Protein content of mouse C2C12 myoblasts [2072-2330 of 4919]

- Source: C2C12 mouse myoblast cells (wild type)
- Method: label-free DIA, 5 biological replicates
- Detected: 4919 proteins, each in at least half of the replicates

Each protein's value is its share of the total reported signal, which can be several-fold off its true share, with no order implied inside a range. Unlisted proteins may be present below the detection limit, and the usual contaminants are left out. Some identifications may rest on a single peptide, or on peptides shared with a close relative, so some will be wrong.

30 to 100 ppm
Peroxisomal acyl-coenzyme A oxidase 1 (Acox1); Long-chain-fatty-acid--CoA ligase 5 (Acsl5); Aminoacylase-1 (Acy1); Arf-GAP domain and FG repeat-containing protein 1 (Agfg1); Protein ELYS (Ahctf1); Delta-1-pyrroline-5-carboxylate dehydrogenase, mitochondrial (Aldh4a1); Alpha-methylacyl-CoA racemase (Amacr); AMP deaminase 2 (Ampd2); Angiopoietin-related protein 2 (Angptl2); Anillin (Anln); Methylthioribulose-1-phosphate dehydratase (Apip); Adipocyte plasma membrane-associated protein (Apmap); MICOS complex subunit Mic27 (Apool); Brefeldin A-inhibited guanine nucleotide-exchange protein 1 (Arfgef1); ADP-ribosylation factor-like protein 6-interacting protein 1 (Arl6ip1); Actin-related protein 2/3 complex subunit 1A (Arpc1a); Activating signal cointegrator 1 complex subunit 3 (Ascc3); Atlastin-2 (Atl2); V-type proton ATPase subunit D (Atp6v1d); Ataxin-7-like protein 3B (Atxn7l3b); B-cell CLL/lymphoma 7 protein family member B (Bcl7b); BolA-like protein 1 (Bola1).
B-TFIID TATA-box binding protein associated factor 1 (Btaf1); Bystin (Bysl); Core-binding factor subunit beta (Cbfb); 3-oxoacyl-[acyl-carrier-protein] reductase (Cbr4); Chromobox protein homolog 1 (Cbx1); Coiled-coil and C2 domain-containing protein 1B (Cc2d1b); Coiled-coil domain-containing protein 120 (Ccdc120); Coiled-coil domain-containing protein 22 (Ccdc22); Copper chaperone for superoxide dismutase (Ccs); Translation initiation factor eIF2 assembly protein (Cdc123); Parafibromin (Cdc73); Cyclin-dependent kinase 2 (Cdk2); Cyclin-dependent kinase 6 (Cdk6); Cyclin-dependent kinase 9 (Cdk9); Centrosomal protein of 55 kDa (Cep55); Charged multivesicular body protein 3 (Chmp3); Charged multivesicular body protein 7 (Chmp7); Chromatin target of PRMT1 protein (Chtop); Cytosolic iron-sulfur assembly component 2B (Ciao2b); H(+)/Cl(-) exchange transporter 5 (Clcn5); Methylosome subunit pICln (Clns1a); Putative lipid scramblase CLPTM1 (Clptm1).
ATP-dependent clpX-like chaperone, mitochondrial (Clpx); CCR4-NOT transcription complex subunit 9 (Cnot9); Protein canopy homolog 4 (Cnpy4); Conserved oligomeric Golgi complex subunit 7 (Cog7); COMM domain-containing protein 5 (Commd5); COMM domain-containing protein 9 (Commd9); Coatomer subunit gamma-2 (Copg2); Heme A synthase COX15 (Cox15); Cleavage and polyadenylation specificity factor subunit 1 (Cpsf1); Cartilage-associated protein (Crtap); C-terminal-binding protein 2 (Ctbp2); CST complex subunit CTC1 (Ctc1); RNA polymerase II subunit A C-terminal domain phosphatase (Ctdp1); Protein CutA (Cuta); Spliceosome-associated protein CWC15 homolog (Cwc15); Cytochrome P450 20A1 (Cyp20a1); Disabled homolog 2 (Dab2); DDB1- and CUL4-associated factor 7 (Dcaf7); Discoidin domain-containing receptor 2 (Ddr2); ATP-dependent RNA helicase DDX54 (Ddx54); Dynein axonemal assembly factor 5 (Dnaaf5); dynamin GTPase (Dnm2).
Dedicator of cytokinesis protein 5 (Dock5); Dr1-associated corepressor (Drap1); Dymeclin (Dym); Translation initiation factor eIF2B subunit alpha (Eif2b1); eIF-2B GDP-GTP exchange factor subunit gamma (Eif2b3); ER membrane protein complex subunit 3 (Emc3); ER membrane protein complex subunit 4 (Emc4); Protein enabled homolog (Enah); Epidermal growth factor receptor pathway substrate 15 (Eps15); Exosome complex component 10 (Exosc10); Exosome complex component MTR3 (Exosc6); FAS-associated factor 1 (Faf1); FAS-associated factor 2 (Faf2); Protein FAM114A2 (Fam114a2); Protein FAM210A (Fam210a); Peptidyl-prolyl cis-trans isomerase FKBP11 (Fkbp11); Polypeptide N-acetylgalactosaminyltransferase 1 (Galnt1); 1,4-alpha-glucan-branching enzyme (Gbe1); GRB10-interacting GYF protein 2 (Gigyf2); Glutaredoxin-related protein 5, mitochondrial (Glrx5); Predicted gene 15128 (Gm15128); Mannose-1-phosphate guanylyltransferase regulatory subunit alpha (Gmppa).
Guanine nucleotide-binding protein G(i) subunit alpha-3 (Gnai3); Glutamate-rich WD repeat-containing protein 1 (Grwd1); H-2 class I histocompatibility antigen, D-K alpha chain (H2-D1); Hydroxyacylglutathione hydrolase, mitochondrial (Hagh); E3 ubiquitin-protein ligase HECTD3 (Hectd3); Protein HGH1 homolog (Hgh1); 3-hydroxyisobutyrate dehydrogenase, mitochondrial (Hibadh); Adenosine 5'-monophosphoramidase HINT2 (Hint2); Porphobilinogen deaminase (Hmbs); High mobility group protein HMGI-C (Hmga2); Heterogeneous nuclear ribonucleoprotein U-like protein 1 (Hnrnpul1); 3-keto-steroid reductase/17-beta-hydroxysteroid dehydrogenase 7 (Hsd17b7); Huntingtin (Htt); Interferon-activable protein 204 (Ifi204); Insulin-like growth factor-binding protein 7 (Igfbp7); NF-kappa-B essential modulator (Ikbkg); U3 small nucleolar ribonucleoprotein protein IMP4 (Imp4); Integrator complex subunit 1 (Ints1); Integrator complex subunit 3 (Ints3); Influenza virus NS1A-binding protein homolog (Ivns1abp); Bifunctional arginine demethylase and lysyl-hydroxylase JMJD6 (Jmjd6); Lysine-specific demethylase 3B (Kdm3b).
Dyslexia-associated protein KIAA0319-like protein (Kiaa0319l); Kinesin-like protein KIF3A (Kif3a); Outer kinetochore KNL1 complex subunit KNL1 (Knl1); Endoribonuclease LACTB2 (Lactb2); La-related protein 7 (Larp7); Lymphocyte cytosolic protein 2 (Lcp2); L-lactate dehydrogenase B chain (Ldhb); Mitochondrial proton/calcium exchanger protein (Letm1); Lysosomal acid lipase/cholesteryl ester hydrolase (Lipa); Protein limb expression 1 homolog (Lix1); Lysyl oxidase homolog 3 (Loxl3); Leucine-rich repeat and calponin homology domain-containing protein 1 (Lrch1); Latexin (Lxn); Lymphocyte antigen 6A-2/6E-1 (Ly6a); LYR motif-containing protein 4 (Lyrm4); Protein LZIC (Lzic); Mitotic spindle assembly checkpoint protein MAD1 (Mad1l1); Mitogen-activated protein kinase 14 (Mapk14); Methylmalonyl-CoA mutase, mitochondrial (Mmut); MORC family CW-type zinc finger protein 3 (Morc3); Putative helicase MOV-10 (Mov10); Methylthioribose-1-phosphate isomerase (Mri1).
Large ribosomal subunit protein uL22m (Mrpl22); Large ribosomal subunit protein mL43 (Mrpl43); Large ribosomal subunit protein uL29m (Mrpl47); Large ribosomal subunit protein bL9m (Mrpl9); Small ribosomal subunit protein uS2m (Mrps2); Small ribosomal subunit protein bS1m (Mrps28); Large ribosomal subunit protein mL65 (Mrps30); Methylsterol monooxygenase 1 (Msmo1); Mitochondrial peptide methionine sulfoxide reductase (Msra); Metaxin-2 (Mtx2); RNA cytidine acetyltransferase (Nat10); Condensin complex subunit 2 (Ncaph); NADH dehydrogenase [ubiquinone] 1 beta subcomplex subunit 3 (Ndufb3); NADH dehydrogenase [ubiquinone] iron-sulfur protein 5 (Ndufs5); NADH dehydrogenase [ubiquinone] iron-sulfur protein 6, mitochondrial (Ndufs6); Neudesin (Nenf); Nuclear factor 1 C-type (Nfic); Nuclear transcription factor Y subunit gamma (Nfyc); Nischarin (Nisch); Nucleoside diphosphate kinase homolog 7 (Nme7); Nucleolar protein 9 (Nop9); Neuropilin-2 (Nrp2).
5'-nucleotidase domain-containing protein 3 (Nt5dc3); Nucleobindin-2 (Nucb2); Nuclear pore complex protein Nup107 (Nup107); Nucleoporin NUP188 (Nup188); Nuclear pore complex protein Nup214 (Nup214); Nucleoporin NUP35 (Nup35); Nucleoporin Nup37 (Nup37); Pre-B-cell leukemia transcription factor-interacting protein 1 (Pbxip1); Ethanolamine-phosphate cytidylyltransferase (Pcyt2); Membrane-associated progesterone receptor component 2 (Pgrmc2); 1-phosphatidylinositol 4,5-bisphosphate phosphodiesterase delta-3 (Plcd3); DNA polymerase alpha catalytic subunit (Pola1); DNA-directed RNA polymerase I subunit RPA49 (Polr1e); Liprin-beta-1 (Ppfibp1); Peptidyl-prolyl cis-trans isomerase-like 3 (Ppil3); Protein phosphatase 1 regulatory subunit 14B (Ppp1r14b); Palmitoyl-protein thioesterase 1 (Ppt1); Protein kinase C (Prkca); Protein PRRC2A (Prrc2a); Tyrosine-protein phosphatase non-receptor type 9 (Ptpn9); Receptor-type tyrosine-protein phosphatase alpha (Ptpra); Pseudouridylate synthase 7 homolog (Pus7).
Ras-related protein Rab-35 (Rab35); Rab GTPase-binding effector protein 2 (Rabep2); Geranylgeranyl transferase type-2 subunit alpha (Rabggta); Ras-related protein Rap-2a (Rap2a); Ras GTPase-activating protein 3 (Rasa3); Protein RER1 (Rer1); RNA-binding protein Ro60 (RO60); Reactive oxygen species modulator 1 (Romo1); Ribulose-phosphate 3-epimerase (Rpe); Ribonuclease P protein subunit p25-like protein (Rpp25l); Regulation of nuclear pre-mRNA domain-containing protein 1B (Rprd1b); U3 small nucleolar RNA-interacting protein 2 (Rrp9); Protein strawberry notch homolog 2 (Sbno2); Secretory carrier-associated membrane protein 2 (Scamp2); Stearoyl-CoA desaturase 2 (Scd2); Protein scribble homolog (Scrib); Syntenin-1 (Sdcbp); Stromal cell-derived factor 2-like protein 1 (Sdf2l1); Succinate dehydrogenase [ubiquinone] cytochrome b small subunit, mitochondrial (Sdhd); Sec24 related gene family, member B (S. cerevisiae) (Sec24b); Actin-histidine N-methyltransferase (Setd3); Splicing factor 3B subunit 5 (Sf3b5).
Endophilin-B2 (Sh3glb2); SH3 and PX domain-containing protein 2B (Sh3pxd2b); SHC-transforming protein 1 (Shc1); Paired amphipathic helix protein Sin3a (Sin3a); Monocarboxylate transporter 4 (Slc16a3); Mitochondrial carnitine/acylcarnitine carrier protein (Slc25a20); Mitochondrial glutamate carrier 1 (Slc25a22); Sodium-coupled neutral amino acid symporter 2 (Slc38a2); Zinc transporter SLC39A7 (Slc39a7); Synaptosomal-associated protein 47 (Snap47); Sorting nexin (Snx18); Sorting nexin 7 (Snx7); Squalene monooxygenase (Sqle); RNA polymerase II subunit A C-terminal domain phosphatase SSU72 (Ssu72); Serine/threonine-protein kinase 24 (Stk24); Serine/threonine-protein kinase 3 (Stk3); Serine/threonine-protein kinase 38 (Stk38); Serine/threonine-protein kinase 4 (Stk4); Dolichyl-diphosphooligosaccharide--protein glycosyltransferase subunit STT3B (Stt3b); Syntaxin-17 (Stx17); SUN domain-containing protein 1 (Sun1); Switch-associated protein 70 (Swap70).
Symplekin (Sympk); Syncoilin (Sync); Synaptogyrin-2 (Syngr2); Translational activator of cytochrome c oxidase 1 (Taco1); Serine/threonine-protein kinase TAO1 (Taok1); Tapasin (Tapbp); TBC1 domain family member 1 (Tbc1d1); TBC1 domain family member 5 (Tbc1d5); Tubulin-specific chaperone C (Tbcc); Transducin beta-like protein 2 (Tbl2); Testis-expressed protein 10 (Tex10); Mitochondrial import inner membrane translocase subunit Tim29 (Timm29); Mitochondrial import inner membrane translocase subunit Tim8 B (Timm8b); Tight junction protein 2 (Tjp2); Calcium load-activated calcium channel (Tmco1); Transmembrane protein 11, mitochondrial (Tmem11); Protein O-mannosyl-transferase TMTC3 (Tmtc3); Mitochondrial import receptor subunit TOM6 homolog (Tomm6); Torsin-1B (Tor1b); Tumor protein D52 (Tpd52); Transformer-2 protein homolog alpha (Tra2a); Triple functional domain protein (Trio).
Tetraspanin-6 (Tspan6); Tetratricopeptide repeat protein 39B (Ttc39b); Thymidylate synthase (Tyms); (E3-independent) E2 ubiquitin-conjugating enzyme UBE2O (Ube2o); Ubiquitin-conjugating enzyme E2 R2 (Ube2r2); Ubiquitin-like protein 7 (Ubl7); Putative E3 ubiquitin-protein ligase UBR7 (Ubr7); UBX domain-containing protein 1 (Ubxn1); Uridine-cytidine kinase-like 1 (Uckl1); Ubiquitin-conjugating enzyme E2 variant 3 (Uevld); Ceramide glucosyltransferase (Ugcg); UDP-glucose glycoprotein glucosyltransferase 2 (Uggt2); Ubiquitin carboxyl-terminal hydrolase 39 (Usp39); Protein virilizer homolog (Virma); Vacuolar protein sorting-associated protein 26B (Vps26b); WW domain-binding protein 11 (Wbp11); WD repeat domain 36 (Wdr36).